## A0A0K8R2V9 – Single domain-containing protein, Ixodes ricinus

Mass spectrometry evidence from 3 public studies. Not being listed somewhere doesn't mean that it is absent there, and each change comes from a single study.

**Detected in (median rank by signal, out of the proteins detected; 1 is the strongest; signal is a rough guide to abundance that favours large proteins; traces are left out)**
eggs	no. 38 of 210 (1 study)

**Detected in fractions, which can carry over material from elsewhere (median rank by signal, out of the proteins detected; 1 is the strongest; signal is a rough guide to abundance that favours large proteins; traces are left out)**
hemolymph plasma, blood plasma	no. 38 of 310 (1 study)
saliva (Ixodes ricinus with Mus musculus)	no. 23 of 77 (1 study)

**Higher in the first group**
egg clutches of Ixodes ricinus females; arginine kinase RNAi knockdown vs GFP control RNAi: 5.2× (n=3)